Title: HBG1 (Hemoglobin subunit gamma-1), Homo sapiens

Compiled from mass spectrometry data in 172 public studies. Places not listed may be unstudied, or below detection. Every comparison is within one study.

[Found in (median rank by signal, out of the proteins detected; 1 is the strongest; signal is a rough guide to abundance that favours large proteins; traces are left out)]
• placental villi | rank 2 of 3200 (1 study)
• placental villi (Homo sapiens with Zika virus) | rank 2 of 3200 (1 study)
• placenta | rank 4 of 2000 (2 studies, 3 to 4)
• frontal lobe | rank 11 of 3000 (1 study)
• blood | rank 9 of 950 (1 study)
• reticulocytes | rank 12 of 1200 (1 study)
• bone marrow reticulocytes | rank 21 of 1700 (1 study)
• infected red blood cells (Plasmodium falciparum with Homo sapiens) | rank 30 of 1900 (1 study)
• mobilized peripheral blood CD34+ cells | rank 67 of 8300 (1 study)
• chorionic villus | rank 24 of 680 (1 study)
• leukemic stem/progenitor cells | rank 99 of 7800 (1 study)
• red blood cells | rank 32 of 480 (7 studies, 7 to 150)
• endometrium | rank 100 of 4000 (1 study)
• amnion | rank 76 of 2100 (1 study)
• anterior lens capsule | rank 190 of 5500 (1 study)
• left ventricle myocardium | rank 180 of 2800 (1 study)
• vertebral bone marrow | rank 100 of 760 (1 study)
• peripheral blood AML blasts | rank 310 of 5500 (1 study)
• subcutaneous adipose tissue | rank 240 of 3100 (2 studies, 220 to 260)
• lymph node perfusate | rank 170 of 1500 (1 study)
• temporal artery | rank 400 of 4200 (1 study)
• peripheral blood leukemia cells | rank 460 of 5600 (3 studies, 390 to 570)
• thyroid | rank 290 of 1900 (1 study)
• outer annulus fibrosus | rank 270 of 1500 (1 study)
• occipital artery | rank 460 of 4200 (1 study)
• intestine | rank 350 of 2200 (1 study)
• carotid atherosclerotic plaque | rank 310 of 1600 (1 study)
• thrombus | rank 340 of 1800 (2 studies, 87 to 600)
• lymph node | rank 380 of 2000 (1 study)
• thyroid gland | rank 550 of 4100 (2 studies, 300 to 800)
• liver | rank 640 of 4800 (13 studies, middle half 540 to 690)
• sural nerve | rank 290 of 920 (1 study)
• head and neck squamous cell carcinoma tumor | rank 930 of 9200 (1 study)
• myocardium | rank 760 of 6000 (1 study)
• inner annulus fibrosus | rank 310 of 970 (1 study)
• mitral valve | rank 550 of 3000 (1 study)
• soleus muscle | rank 840 of 5800 (1 study)
• femoral artery | rank 670 of 3600 (1 study)
• skeletal muscle fibers | rank 520 of 2000 (4 studies, 380 to 670)
• colon submucosa/wall | rank 660 of 3000 (1 study)
• blood neutrophils | rank 680 of 3100 (3 studies, 210 to 1200)
• kidney tubules | rank 880 of 5000 (1 study)
• gingival crevicular fluid | rank 390 of 880 (1 study)
• colon mucosa | rank 750 of 3100 (2 studies, 510 to 990)
• epithelium overlying fibroblastic foci | rank 680 of 2500 (1 study)
• skeletal muscle | rank 670 of 2400 (8 studies, middle half 430 to 770)
• medulloblastoma | rank 1200 of 8200 (1 study)
• nasal mucosa | rank 700 of 2400 (2 studies, 190 to 1200)
• skin | rank 880 of 3400 (7 studies, 200 to 2200)
• aqueous humor | rank 420 of 740 (2 studies, 400 to 450)
• saliva | rank 540 of 1200 (1 study)
• visceral adipose tissue | rank 750 of 2300 (1 study)
• teratoma | rank 940 of 3400 (1 study)
• urinary bladder | rank 1100 of 4600 (1 study)
• colon | rank 1100 of 4300 (3 studies, 980 to 1100)
• wound fluid | rank 470 of 750 (1 study)
• mammary gland | rank 530 of 950 (1 study)
• NP/inner annulus fibrosus | rank 560 of 990 (1 study)
• urine | rank 910 of 2500 (2 studies, 60 to 1800)
• seminal plasma | rank 510 of 780 (1 study)
• lung tumor | rank 1300 of 4700 (3 studies, 660 to 3000)
• Burkitt lymphoma tumor | rank 1300 of 4900 (1 study)
• alveoli | rank 710 of 1400 (1 study)
• fibroblastic foci | rank 990 of 2700 (1 study)
• melanoma | rank 1600 of 7300 (1 study)
• amniotic fluid cells | rank 910 of 2200 (2 studies, 540 to 1300)
• spleen | rank 1200 of 3200 (1 study)
• glioblastoma | rank 1000 of 2300 (3 studies, 510 to 3600)
• ovarian tumor | rank 1900 of 7300 (3 studies, 470 to 2200)
• brain | rank 1400 of 3900 (2 studies, 970 to 1800)
• ocular surface | rank 920 of 1600 (1 study)
• colorectal tumor | rank 1500 of 4000 (5 studies, 840 to 1900)
• muscle-tendon tissue | rank 1300 of 3000 (1 study)
• bone marrow plasma cells | rank 1300 of 2800 (1 study)
• hippocampus | rank 1600 of 4200 (3 studies, 1300 to 2000)
• glioblastoma tumor | rank 1400 of 3100 (1 study)
• substantia nigra | rank 1800 of 5000 (2 studies, 1100 to 2500)
• white matter | rank 2200 of 6900 (1 study)
• colorectal adenoma | rank 1900 of 5200 (2 studies, 610 to 3200)
• honeycomb cyst airway | rank 1600 of 3500 (1 study)
• semen | rank 1200 of 1800 (1 study)
• bronchoalveolar lavage fluid | rank 1900 of 4600 (1 study)
• exocrine pancreas parenchyma | rank 2200 of 5900 (1 study)
• pancreatic stroma | rank 2100 of 5300 (1 study)
• breast tumor | rank 1900 of 4000 (4 studies, 370 to 2500)
• high-grade glioma | rank 2000 of 4600 (1 study)
• synovial membrane | rank 2600 of 7000 (1 study)
• temporal cortex | rank 2300 of 5300 (1 study)
• cerebral cortex | rank 2500 of 6200 (2 studies, 1100 to 3900)
• right atrial appendage | rank 2000 of 3900 (1 study)
• small airway | rank 1700 of 2600 (1 study)
• craniopharyngioma | rank 2100 of 3600 (1 study)
• dorsolateral prefrontal cortex | rank 1900 of 2800 (1 study)
• CD4+ T cells | rank 3100 of 7700 (1 study)
• left atrium | rank 2600 of 5300 (1 study)
• heart | rank 2300 of 4200 (1 study)
• kidney | rank 2200 of 3200 (2 studies, 1700 to 2700)
• ovarian carcinoma | rank 2700 of 4400 (1 study)
• heart left ventricle | rank 3900 of 6800 (2 studies, 2400 to 5500)
• jejunal mucosa | rank 4100 of 6400 (1 study)
• pancreatic neuroendocrine neoplasm | rank 4600 of 7000 (1 study)

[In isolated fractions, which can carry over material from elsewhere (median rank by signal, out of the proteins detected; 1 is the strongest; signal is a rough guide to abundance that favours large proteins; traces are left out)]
• fetal cortex cerebroids, insoluble extracellular matrix fraction | rank 16 of 2500 (1 study)
• cord blood plasma, depleted of abundant proteins | rank 4 of 140 (1 study)
• fetal cortex cerebroids, soluble ECM fraction | rank 26 of 2800 (1 study)
• placenta, culture medium | rank 12 of 360 (1 study)
• blood, depleted of abundant proteins | rank 19 of 710 (1 study)
• amniotic fluid, extracellular vesicles | rank 96 of 2600 (2 studies, 51 to 140)
• neutrophils, cytosol | rank 160 of 1500 (1 study)
• blood plasma, depleted of abundant proteins | rank 200 of 2200 (5 studies, 150 to 1400)
• fetal cortex cerebroids, cellular CHAPS-soluble fraction | rank 230 of 2700 (1 study)
• cerebral cortex, microvessels | rank 500 of 6100 (1 study)
• saliva, extracellular vesicles | rank 220 of 1100 (1 study)
• aorta, whole extract | rank 290 of 1200 (1 study)
• skin, cellular extract | rank 390 of 1500 (1 study)
• breast adipose tissue, extracellular vesicles | rank 550 of 2300 (1 study)
• white matter, extracellular vesicles | rank 880 of 3500 (1 study)

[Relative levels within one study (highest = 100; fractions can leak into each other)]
• white adipose tissue 100, stromal vascular fraction 54, adipocytes 4
• fractions of blood plasma: extracellular vesicles 100, whole 17, depleted of abundant proteins 1

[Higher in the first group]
• development group (neonates and infants) vs children and adults, in brain microvessels isolated from post-mortem human cortex: 7.3x (n=10)
• 2 days after wounding vs 1 day after wounding, in full-thickness skin biopsies from leg wounds of healthy older adults: 3.1x (n=14)
• 7 days after wounding vs 1 day after wounding, in full-thickness skin biopsies from leg wounds of healthy older adults: 2.9x (n=14)
• reconditioning with whole blood vs decellularized, in tissue-engineered human veins: 7.6x (n=15)

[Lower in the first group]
• adrenocortical tumour vs normal adrenal tissue, in adrenal gland tissue from children: 4.1x (n=32)
• about 26 weeks vs about 20 weeks of gestation, in albumin-depleted amniotic fluid from pregnant women: 2.2x (n=7)
• colorectal adenocarcinoma vs matched benign colonic mucosa, in colorectal adenocarcinoma tissue of colorectal cancer patients vs colonic mucosa of colorectal cancer patients: 2.1x (n=15)
• hepatocellular carcinoma tumor vs adjacent non-tumor tissue, in liver tissue from patients with hepatocellular carcinoma: 2.5x (n=124)
• hepatocellular carcinoma tumor vs matched adjacent non-tumor tissue, in liver tissue of hepatocellular carcinoma patients: 2.7x (n=8)

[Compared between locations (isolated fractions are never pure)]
• primary adipocytes vs stromal vascular fraction, in Homo sapiens: 9.3x lower (n=7)
• anion exchange early peak vs protein extract, in guanidine-HCl extracts of thoracic aortic aneurysm tissue from patients: 2.4x lower (n=3)
• density fraction 4 (endo-lysosomal-enriched EVs) vs fraction 1 (plasma membrane-enriched EVs), in extracellular vesicles isolated by density gradient from postmortem brain tissue of individuals with Alzheimer's disease: 3.1x lower (n=8)
• density fraction 8 vs fraction 1, in extracellular vesicles isolated by density gradient from postmortem brain tissue of individuals with Alzheimer's disease: 4.6x lower (n=5)
• cultured fibroblasts vs cultured keratinocytes, in Homo sapiens: quantified only in keratinocytes (n=5)
• fibroblastic foci vs IPF alveoli, in laser-capture microdissected formalin-fixed lung tissue from humans: 2.3x lower (n=12)
• red blood cells vs dermal interstitial fluid, in Homo sapiens: 40x higher (n=5)
• visceral vs subcutaneous adipose tissue, in Homo sapiens: 4.4x lower (n=32)